Pcp4 (Calmodulin regulator protein PCP4), Rattus norvegicus

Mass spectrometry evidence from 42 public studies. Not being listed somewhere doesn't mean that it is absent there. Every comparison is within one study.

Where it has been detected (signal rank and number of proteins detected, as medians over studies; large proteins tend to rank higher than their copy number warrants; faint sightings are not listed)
• cerebellar white matter | #21 of 4900 (1 study)
• cerebellum molecular layer | #37 of 5100 (1 study)
• brain | #95 of 3100 (6 studies, 52 to 410)
• submandibular gland | #480 of 4700 (1 study)
• retina | #180 of 520 (2 studies, 160 to 200)
• hippocampus | #590 of 4600 (8 studies, middle half 380 to 960)
• neocortex | #510 of 3300 (1 study)
• nucleus accumbens | #800 of 5900 (2 studies, 700 to 900)
• trigeminal ganglion | #920 of 4800 (1 study)
• cerebral cortex | #900 of 3900 (1 study)
• spinal dorsal horn | #600 of 1700 (1 study)
• INS-1 cells | #1000 of 4600 (1 study)
• INS-1 832/13 cells | #890 of 3200 (1 study)
• frontal cortex | #1200 of 5800 (2 studies, 220 to 2200)
• spinal cord | #1200 of 5500 (4 studies, 430 to 1900)
• medial prefrontal cortex | #1100 of 4500 (1 study)
• visual cortex | #770 of 1900 (1 study)
• medial amygdala | #1400 of 4500 (1 study)
• neurointermediate lobe of pituitary | #1900 of 7400 (2 studies, 1800 to 1900)
• lateral septum | #1700 of 3800 (1 study)
• INS-1E cells | #3300 of 10000 (1 study)
• cardiomyocytes | #2100 of 4000 (1 study)
• cortical neurons | #2400 of 4700 (1 study)

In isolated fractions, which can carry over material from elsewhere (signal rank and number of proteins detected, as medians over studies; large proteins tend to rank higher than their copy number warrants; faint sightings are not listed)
• striatum, membranes | #290 of 2400 (1 study)
• INS-1E cells, cytoplasm | #860 of 6800 (1 study)

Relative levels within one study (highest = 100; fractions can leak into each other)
• brain 100, kidney 1
• angiotumoroids 100, microvascular fragment spheroids 57, tumor cell spheroids 32
• fractions of INS-1E cells: cytoplasm 100, whole 13, nucleus 1, membranes 1

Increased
• angiotumoroids of primary rat breast tumor cells co-cultured with adipose-derived microvascular fragments in low-attachment culture vs spheroids of primary rat breast tumor cells grown in low-attachment culture | angiotumoroid (tumor cells plus microvascular fragments) vs tumor cell spheroid | 3.1-fold (n=4)
• angiotumoroids of primary rat breast tumor cells co-cultured with adipose-derived microvascular fragments in low-attachment culture vs spheroids of rat adipose-derived microvascular fragments grown in low-attachment culture | angiotumoroid (tumor cells plus microvascular fragments) vs microvascular fragment spheroid | 1.6-fold (n=4)
• primary cells from DMBA-induced mammary tumours of female Wistar rats, expanded in culture | 3D spheroid culture vs 2D monolayer culture | 5.7-fold (n=5)

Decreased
• rat INS-1E insulinoma cells | thapsigargin 200 nM (16 h) vs untreated | 1.7-fold (n=2)
• rat INS-1E insulinoma cells | thapsigargin 200 nM (24 h) vs untreated | 1.6-fold (n=2)
• spinal cord of adult Sprague-Dawley rats | cryoapplication spinal cord injury site vs intact (15 h) | 1.9-fold (n=2)

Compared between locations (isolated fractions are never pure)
• Rattus norvegicus | brain vs liver | quantified only in brain (n=3)
• Rattus norvegicus INS-1E cells | cytoplasm vs total lysate | 5.5-fold higher (n=3)
• Rattus norvegicus INS-1E cells | membrane fraction vs total lysate | 31-fold lower (n=3)
• Rattus norvegicus INS-1E cells | nucleus vs total lysate | 14-fold lower (n=3)
• Rattus norvegicus | liver vs brain | quantified only in brain (n=8, technical repeats)